== folD – Bifunctional protein FolD, Akkermansia muciniphila [B2UM17] ==

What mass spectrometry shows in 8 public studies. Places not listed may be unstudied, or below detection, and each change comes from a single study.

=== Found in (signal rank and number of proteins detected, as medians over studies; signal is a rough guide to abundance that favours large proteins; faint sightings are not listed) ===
cultured cells: rank 350 of 1400 (6 studies, 100 to 740)
feces (Mus musculus with Bacteroides caecimuris with Akkermansia muciniphila): rank 2400 of 3900 (1 study)

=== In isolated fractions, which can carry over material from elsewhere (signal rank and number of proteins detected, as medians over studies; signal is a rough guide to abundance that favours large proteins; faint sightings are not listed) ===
cultured cells, EV-free supernatant: rank 180 of 1000 (1 study)

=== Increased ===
added Akkermansia muciniphila vs Bacteroides caecimuris alone, in control mice, in feces of gnotobiotic mice colonized with Bacteroides caecimuris: quantified only in wild type, +Akkermansia (n=6)
added Akkermansia muciniphila vs Bacteroides caecimuris alone, in Hsp60-deleted mice, in feces of gnotobiotic mice colonized with Bacteroides caecimuris: quantified only in Hsp60 deletion, +Akkermansia (n=6)

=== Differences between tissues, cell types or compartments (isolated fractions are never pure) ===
extracellular vesicles vs EV-free supernatant, in secreted fractions of Akkermansia muciniphila culture medium: 7.5x lower (n=3)